== Incubation time and metabolites in the buffer of mouse skeletal muscle mitochondria given 9.6 uM palmitic acid ==

Mitochondria isolated from mouse skeletal muscle were incubated with 9.6 uM palmitic acid. The buffer outside the mitochondria was sampled after 20 minutes and compared with samples taken at the start. Over the incubation, mitochondria can take up and oxidize fatty acids and exchange TCA-cycle intermediates with the buffer.

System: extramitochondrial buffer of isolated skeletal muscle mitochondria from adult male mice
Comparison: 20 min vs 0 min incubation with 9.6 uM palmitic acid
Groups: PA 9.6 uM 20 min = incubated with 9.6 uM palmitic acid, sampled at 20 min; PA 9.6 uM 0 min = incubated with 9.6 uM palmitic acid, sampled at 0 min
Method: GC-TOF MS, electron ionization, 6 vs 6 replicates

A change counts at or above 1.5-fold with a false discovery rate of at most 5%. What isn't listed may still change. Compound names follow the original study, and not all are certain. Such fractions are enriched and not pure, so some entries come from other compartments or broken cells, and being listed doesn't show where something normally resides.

Of 63 compounds tested, 1 was higher and 2 lower in “PA 9.6 uM 20 min” than in “PA 9.6 uM 0 min”.

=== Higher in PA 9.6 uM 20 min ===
{"compound": "Creatinine", "fold": "2.7×", "same_direction_in": "6/6"}

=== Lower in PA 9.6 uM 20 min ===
{"molecule": "Malic acid", "fold": "5×", "same_direction_in": "6/6"}
{"molecule": "Palmitic acid", "fold": "2.6×", "same_direction_in": "6/6"}

Palmitic acid, the supplied substrate, falls over the 20 minutes, consistent with uptake by the mitochondria. Malate falls even more sharply. Creatinine rises, which can happen by non-enzymatic conversion of creatine.